# Ferrochelatase (FECH), Equus caballus [F6SY68]

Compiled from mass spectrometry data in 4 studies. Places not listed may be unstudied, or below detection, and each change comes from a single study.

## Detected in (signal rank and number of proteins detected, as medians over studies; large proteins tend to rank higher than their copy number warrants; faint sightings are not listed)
- right ventricle [rank 780 of 4600 (1 study)]
- right atrium [rank 750 of 3900 (2 studies, 660 to 830)]
- left atrium [rank 730 of 3100 (3 studies, 600 to 860)]
- left ventricle [rank 860 of 3600 (2 studies, 840 to 880)]
- superficial digital flexor tendon [rank 1700 of 4600 (1 study)]
- common digital extensor tendon [rank 1700 of 3800 (1 study)]
- deep digital flexor tendon [rank 1700 of 3900 (1 study)]